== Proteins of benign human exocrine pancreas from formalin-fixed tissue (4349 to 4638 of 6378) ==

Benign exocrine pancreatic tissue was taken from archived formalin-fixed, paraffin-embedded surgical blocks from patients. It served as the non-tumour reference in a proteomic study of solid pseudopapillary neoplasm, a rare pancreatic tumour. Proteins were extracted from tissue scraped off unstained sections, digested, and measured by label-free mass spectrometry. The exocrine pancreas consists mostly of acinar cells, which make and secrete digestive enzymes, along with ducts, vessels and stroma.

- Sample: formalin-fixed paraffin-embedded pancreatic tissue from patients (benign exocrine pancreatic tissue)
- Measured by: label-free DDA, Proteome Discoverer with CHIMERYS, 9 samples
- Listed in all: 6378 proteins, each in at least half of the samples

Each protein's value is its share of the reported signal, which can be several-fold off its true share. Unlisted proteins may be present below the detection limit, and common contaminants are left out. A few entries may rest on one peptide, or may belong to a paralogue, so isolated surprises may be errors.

gene,protein name,amount (ppm)
SMPD3,Sphingomyelin phosphodiesterase 3,5.5
RABEP1,Rab GTPase-binding effector protein 1,5.4
PPP2R5E,Serine/threonine-protein phosphatase 2A 56 kDa regulatory subunit epsilon isoform,5.4
PRKAB1,5'-AMP-activated protein kinase subunit beta-1,5.4
FAM83H,Protein FAM83H,5.4
IRAK1,Interleukin-1 receptor-associated kinase 1,5.4
GRN,Progranulin,5.4
MTHFD2,"Bifunctional methylenetetrahydrofolate dehydrogenase/cyclohydrolase, mitochondrial",5.4
MTMR9,Myotubularin-related protein 9,5.4
CES2,Cocaine esterase,5.4
SDC1,Syndecan-1,5.4
ENDOG,"Endonuclease G, mitochondrial",5.4
ADA,Adenosine deaminase,5.4
DHRS9,Dehydrogenase/reductase SDR family member 9,5.4
ECE1,Endothelin-converting enzyme 1,5.4
FCGR3A,Low affinity immunoglobulin gamma Fc region receptor III-A,5.4
FCGR2A,Low affinity immunoglobulin gamma Fc region receptor II-a,5.4
CETN2,Centrin-2,5.4
SBF2,Myotubularin-related protein 13,5.4
LAMTOR2,Ragulator complex protein LAMTOR2,5.4
TERF2IP,Telomeric repeat-binding factor 2-interacting protein 1,5.3
MATN2,Matrilin-2,5.3
GATD1,Glutamine amidotransferase-like class 1 domain-containing protein 1,5.3
USH1C,Harmonin,5.3
ATP6AP2,Renin receptor,5.3
SLC7A8,Large neutral amino acids transporter small subunit 2,5.3
DCTN6,Dynactin subunit 6,5.3
MAP3K2,Mitogen-activated protein kinase kinase kinase 2,5.3
RNASEH2C,Ribonuclease H2 subunit C,5.3
SREK1,Splicing regulatory glutamine/lysine-rich protein 1,5.3
OMA1,"Metalloendopeptidase OMA1, mitochondrial",5.3
ECSIT,"Evolutionarily conserved signaling intermediate in Toll pathway, mitochondrial",5.3
AGAP3,"Arf-GAP with GTPase, ANK repeat and PH domain-containing protein 3",5.3
TMF1,TATA element modulatory factor,5.3
KIFBP,KIF-binding protein,5.3
POP4,Ribonuclease P protein subunit p29,5.3
TMEM192,Transmembrane protein 192,5.3
ZDHHC17,Palmitoyltransferase ZDHHC17,5.3
ITGA2B,Integrin alpha-IIb,5.3
SRXN1,Sulfiredoxin-1,5.3
MYO7A,Unconventional myosin-VIIa,5.3
GIMAP4,GTPase IMAP family member 4,5.3
RALGAPA1,Ral GTPase-activating protein subunit alpha-1,5.3
TMEM41A,Transmembrane protein 41A,5.3
UTP4,U3 small nucleolar RNA-associated protein 4 homolog,5.3
PLEK,Pleckstrin,5.3
DCTN5,Dynactin subunit 5,5.3
ART4,Ecto-ADP-ribosyltransferase 4,5.3
C11orf96,Uncharacterized protein C11orf96,5.3
CLN5,Bis(monoacylglycero)phosphate synthase CLN5,5.2
NUP58,Nucleoporin p58/p45,5.2
ARIH1,E3 ubiquitin-protein ligase ARIH1,5.2
SV2A,Synaptic vesicle glycoprotein 2A,5.2
SEMA3E,Semaphorin-3E,5.2
NRP1,Neuropilin-1,5.2
CSNK1G3,Casein kinase I isoform gamma-3,5.2
NCF2,Neutrophil cytosol factor 2,5.2
HSPB7,Heat shock protein beta-7,5.2
PSEN1,Presenilin-1,5.2
AFTPH,Aftiphilin,5.2
TMEM168,Transmembrane protein 168,5.2
RBP7,Retinoid-binding protein 7,5.2
HIGD1A,"HIG1 domain family member 1A, mitochondrial",5.2
PLPP6,Polyisoprenoid diphosphate/phosphate phosphohydrolase PLPP6,5.2
MEIS2,Homeobox protein Meis2,5.2
FLYWCH2,FLYWCH family member 2,5.2
PAK1,Serine/threonine-protein kinase PAK 1,5.2
ARPP19,cAMP-regulated phosphoprotein 19,5.2
MEX3D,RNA-binding protein MEX3D,5.2
TMEM201,Transmembrane protein 201,5.2
MAP2K6,Dual specificity mitogen-activated protein kinase kinase 6,5.2
TSPAN13,Tetraspanin-13,5.2
ZNF512,Zinc finger protein 512,5.2
MRPS23,Small ribosomal subunit protein mS23,5.2
TAGLN3,Transgelin-3,5.2
DRAP1,Dr1-associated corepressor,5.1
MANEAL,"Glycoprotein endo-alpha-1,2-mannosidase-like protein",5.1
ETNK1,Ethanolamine kinase 1,5.1
SLC44A1,Choline transporter-like protein 1,5.1
PTDSS2,Phosphatidylserine synthase 2,5.1
PEX19,Peroxisomal biogenesis factor 19,5.1
PLA2G4C,Cytosolic phospholipase A2 gamma,5.1
BPI,Bactericidal permeability-increasing protein,5.1
CNOT10,CCR4-NOT transcription complex subunit 10,5.1
MT-ND3,NADH-ubiquinone oxidoreductase chain 3,5.1
PADI3,Protein-arginine deiminase type-3,5.1
MARCKSL1,MARCKS-related protein,5.1
CDKN2AIP,CDKN2A-interacting protein,5.1
DPF2,Zinc finger protein ubi-d4,5.1
CLNS1A,Methylosome subunit pICln,5.1
DYNLT3,Dynein light chain Tctex-type 3,5.1
NPL,N-acetylneuraminate lyase,5.1
CHAT,Choline O-acetyltransferase,5
MSRB2,"Methionine-R-sulfoxide reductase B2, mitochondrial",5
CRTAP,Cartilage-associated protein,5
XAB2,Pre-mRNA-splicing factor SYF1,5
PTPRN2,Receptor-type tyrosine-protein phosphatase N2,5
WDR54,WD repeat-containing protein 54,5
C1orf174,UPF0688 protein C1orf174,5
BAIAP2,BAR/IMD domain-containing adapter protein 2,5
IGLV8-61,Immunoglobulin lambda variable 8-61,5
BAZ1B,Tyrosine-protein kinase BAZ1B,5
CHN1,N-chimaerin,5
NUMB,Protein numb homolog,5
RIMBP2,RIMS-binding protein 2,5
ARFGAP1,ADP-ribosylation factor GTPase-activating protein 1,5
AAMP,Angio-associated migratory cell protein,5
NDUFA1,NADH dehydrogenase [ubiquinone] 1 alpha subcomplex subunit 1,5
PARP14,Protein mono-ADP-ribosyltransferase PARP14,5
POGLUT2,Protein O-glucosyltransferase 2,5
RPRD2,Regulation of nuclear pre-mRNA domain-containing protein 2,5
ITGA7,Integrin alpha-7,5
LZTFL1,Leucine zipper transcription factor-like protein 1,5
TRIM22,E3 ubiquitin-protein ligase TRIM22,5
ZMYM2,Zinc finger MYM-type protein 2,4.9
ZC3H18,Zinc finger CCCH domain-containing protein 18,4.9
BLOC1S5,Biogenesis of lysosome-related organelles complex 1 subunit 5,4.9
CMSS1,Protein CMSS1,4.9
RABGGTB,Geranylgeranyl transferase type-2 subunit beta,4.9
KIF5C,Kinesin heavy chain isoform 5C,4.9
NOL3,Nucleolar protein 3,4.9
MRM3,"rRNA methyltransferase 3, mitochondrial",4.9
CANT1,Soluble calcium-activated nucleotidase 1,4.9
EHBP1L1,EH domain-binding protein 1-like protein 1,4.9
FAM120B,Constitutive coactivator of peroxisome proliferator-activated receptor gamma,4.9
PSMB10,Proteasome subunit beta type-10,4.9
STX10,Syntaxin-10,4.9
MRPL13,Large ribosomal subunit protein uL13m,4.9
GABPA,GA-binding protein alpha chain,4.9
ZNF888,Zinc finger protein 888,4.9
PBRM1,Protein polybromo-1,4.9
FYTTD1,UAP56-interacting factor,4.9
GTF3C5,General transcription factor 3C polypeptide 5,4.9
AAAS,Aladin,4.9
WDR70,WD repeat-containing protein 70,4.9
SLC7A5,Large neutral amino acids transporter small subunit 1,4.9
UCP1,Mitochondrial brown fat uncoupling protein 1,4.9
IGKV1-6,Immunoglobulin kappa variable 1-6,4.9
N4BP1,NEDD4-binding protein 1,4.9
TPPP,Tubulin polymerization-promoting protein,4.9
PEX5,Peroxisomal targeting signal 1 receptor,4.9
ANKHD1,Ankyrin repeat and KH domain-containing protein 1,4.9
FMNL1,Formin-like protein 1,4.9
CC2D1B,Coiled-coil and C2 domain-containing protein 1B,4.9
PLSCR3,Phospholipid scramblase 3,4.9
MAP1A,Microtubule-associated protein 1A,4.9
CDK2,Cyclin-dependent kinase 2,4.9
LGALS9,Galectin-9,4.9
PCSK1,Neuroendocrine convertase 1,4.9
NAA20,N-alpha-acetyltransferase 20,4.9
OSBPL2,Oxysterol-binding protein-related protein 2,4.8
CDC40,Pre-mRNA-processing factor 17,4.8
ARHGEF16,Rho guanine nucleotide exchange factor 16,4.8
SOS1,Son of sevenless homolog 1,4.8
BMI1,Polycomb complex protein BMI-1,4.8
DDX39A,ATP-dependent RNA helicase DDX39A,4.8
APOC2,Apolipoprotein C-II,4.8
CBX8,Chromobox protein homolog 8,4.8
AP3S2,AP-3 complex subunit sigma-2,4.8
BAG3,BAG family molecular chaperone regulator 3,4.8
CTDP1,RNA polymerase II subunit A C-terminal domain phosphatase,4.8
TMBIM6,Bax inhibitor 1,4.8
C2CD2,C2 domain-containing protein 2,4.8
SPECC1,Cytospin-B,4.8
DTNA,Dystrobrevin alpha,4.8
LAMC3,Laminin subunit gamma-3,4.8
PTBP2,Polypyrimidine tract-binding protein 2,4.8
PAFAH2,"Platelet-activating factor acetylhydrolase 2, cytoplasmic",4.8
CADM1,Cell adhesion molecule 1,4.7
MUC4,Mucin-4,4.7
B3GALT6,"Beta-1,3-galactosyltransferase 6",4.7
ZNF787,Zinc finger protein 787,4.7
STRA6,Receptor for retinol uptake STRA6,4.7
MED23,Mediator of RNA polymerase II transcription subunit 23,4.7
ASCC2,Activating signal cointegrator 1 complex subunit 2,4.7
OXA1L,Mitochondrial inner membrane protein OXA1L,4.7
ZNG1B,Zinc-regulated GTPase metalloprotein activator 1B,4.7
ITGA5,Integrin alpha-5,4.7
NTM,Neurotrimin,4.7
ST3GAL1,"CMP-N-acetylneuraminate-beta-galactosamide-alpha-2,3-sialyltransferase 1",4.7
MBD3,Methyl-CpG-binding domain protein 3,4.7
MCM2,DNA replication licensing factor MCM2,4.7
PRSS56,Serine protease 56,4.7
MINPP1,Multiple inositol polyphosphate phosphatase 1,4.7
SYN1,Synapsin-1,4.7
LRWD1,Leucine-rich repeat and WD repeat-containing protein 1,4.7
MSI1,RNA-binding protein Musashi homolog 1,4.7
PHF6,PHD finger protein 6,4.7
SYT6,Synaptotagmin-6,4.7
SERPINB5,Serpin B5,4.7
BLOC1S2,Biogenesis of lysosome-related organelles complex 1 subunit 2,4.7
OTULINL,Inactive ubiquitin thioesterase OTULINL,4.7
LGALS9B,Galectin-9B,4.7
RIMS3,Regulating synaptic membrane exocytosis protein 3,4.7
RPTOR,Regulatory-associated protein of mTOR,4.6
EDC3,Enhancer of mRNA-decapping protein 3,4.6
PRG3,Proteoglycan 3,4.6
SH3KBP1,SH3 domain-containing kinase-binding protein 1,4.6
ZSCAN18,Zinc finger and SCAN domain-containing protein 18,4.6
TMEM177,Transmembrane protein 177,4.6
IGFALS,Insulin-like growth factor-binding protein complex acid labile subunit,4.6
TMA16,Translation machinery-associated protein 16,4.6
DOCK2,Dedicator of cytokinesis protein 2,4.6
MMP11,Stromelysin-3,4.6
INPPL1,"Phosphatidylinositol 3,4,5-trisphosphate 5-phosphatase 2",4.6
ARHGEF11,Rho guanine nucleotide exchange factor 11,4.6
HNRNPLL,Heterogeneous nuclear ribonucleoprotein L-like,4.6
UEVLD,Ubiquitin-conjugating enzyme E2 variant 3,4.6
SELENOM,Selenoprotein M,4.6
NACC1,Nucleus accumbens-associated protein 1,4.6
SLC40A1,Ferroportin,4.6
CTBS,Di-N-acetylchitobiase,4.6
CCDC134,Coiled-coil domain-containing protein 134,4.6
PIP4P1,"Type 1 phosphatidylinositol 4,5-bisphosphate 4-phosphatase",4.6
CAND2,Cullin-associated NEDD8-dissociated protein 2,4.6
LSG1,Large subunit GTPase 1 homolog,4.6
PHKB,Phosphorylase b kinase regulatory subunit beta,4.6
LPIN2,Phosphatidate phosphatase LPIN2,4.6
ADGRG1,Adhesion G-protein coupled receptor G1,4.6
COLGALT2,Procollagen galactosyltransferase 2,4.6
CFHR2,Complement factor H-related protein 2,4.6
NTAN1,Protein N-terminal asparagine amidohydrolase,4.6
RIPK3,Receptor-interacting serine/threonine-protein kinase 3,4.6
PSMG1,Proteasome assembly chaperone 1,4.6
SEPTIN10,Septin-10,4.6
C11orf98,Uncharacterized protein C11orf98,4.6
FUT1,"Galactoside alpha-(1,2)-fucosyltransferase 1",4.6
PPFIA3,Liprin-alpha-3,4.6
NUP188,Nucleoporin NUP188,4.6
THSD4,Thrombospondin type-1 domain-containing protein 4,4.6
CRACD,Capping protein-inhibiting regulator of actin dynamics,4.5
MAD2L1,Mitotic spindle assembly checkpoint protein MAD2A,4.5
UBE3C,Ubiquitin-protein ligase E3C,4.5
MMGT1,ER membrane protein complex subunit 5,4.5
NUB1,NEDD8 ultimate buster 1,4.5
RRM1,Ribonucleoside-diphosphate reductase large subunit,4.5
EXD2,Exonuclease 3'-5' domain-containing protein 2,4.5
HABP2,Factor VII-activating protease,4.5
TCEAL3,Transcription elongation factor A protein-like 3,4.5
ADGRA2,Adhesion G protein-coupled receptor A2,4.5
ACOT1,Acyl-coenzyme A thioesterase 1,4.5
WWOX,WW domain-containing oxidoreductase,4.5
TRMT5,tRNA (guanine(37)-N(1))-methyltransferase,4.5
TXNIP,Thioredoxin-interacting protein,4.5
MGME1,Mitochondrial genome maintenance exonuclease 1,4.5
DMTN,Dematin,4.5
IMP3,U3 small nucleolar ribonucleoprotein protein IMP3,4.5
DOCK6,Dedicator of cytokinesis protein 6,4.5
LIPE,Hormone-sensitive lipase,4.5
POLG,DNA polymerase subunit gamma-1,4.5
SARM1,NAD(+) hydrolase SARM1,4.5
TRAPPC1,Trafficking protein particle complex subunit 1,4.5
STK38L,Serine/threonine-protein kinase 38-like,4.5
HSCB,Iron-sulfur cluster co-chaperone protein HscB,4.5
PRAF2,PRA1 family protein 2,4.5
ARL15,ADP-ribosylation factor-like protein 15,4.5
TCN2,Transcobalamin-2,4.5
TMBIM1,Protein lifeguard 3,4.5
PALMD,Palmdelphin,4.5
ARSD,Arylsulfatase D,4.5
CD99L2,CD99 antigen-like protein 2,4.5
OTUD4,OTU domain-containing protein 4,4.5
BCAS3,BCAS3 microtubule associated cell migration factor,4.5
MAPK7,Mitogen-activated protein kinase 7,4.5
PAK4,Serine/threonine-protein kinase PAK 4,4.5
PROS1,Vitamin K-dependent protein S,4.5
SERPINE1,Plasminogen activator inhibitor 1,4.5
CDH13,Cadherin-13,4.5
PPP1R12B,Protein phosphatase 1 regulatory subunit 12B,4.5
FAM234A,Protein FAM234A,4.5
SLC35F6,Solute carrier family 35 member F6,4.5
ANKLE2,Ankyrin repeat and LEM domain-containing protein 2,4.5
DTNBP1,Dysbindin,4.5
CTIF,CBP80/20-dependent translation initiation factor,4.5
CASP8,Caspase-8,4.5
DNM3,Dynamin-3,4.4
ASH2L,Set1/Ash2 histone methyltransferase complex subunit ASH2,4.4
ZNF24,Zinc finger protein 24,4.4
NAA25,"N-alpha-acetyltransferase 25, NatB auxiliary subunit",4.4
GLMN,Glomulin,4.4
IGFBP5,Insulin-like growth factor-binding protein 5,4.4
TBC1D5,TBC1 domain family member 5,4.4
PIGS,GPI-anchor transamidase component PIGS,4.4
RNF123,E3 ubiquitin-protein ligase RNF123,4.4
TXNDC9,Thioredoxin domain-containing protein 9,4.4
RNF14,E3 ubiquitin-protein ligase RNF14,4.4
BBS7,BBSome complex member BBS7,4.4
ICA1,Islet cell autoantigen 1,4.4
WASHC2A,WASH complex subunit 2A,4.4
IKBKG,NF-kappa-B essential modulator,4.4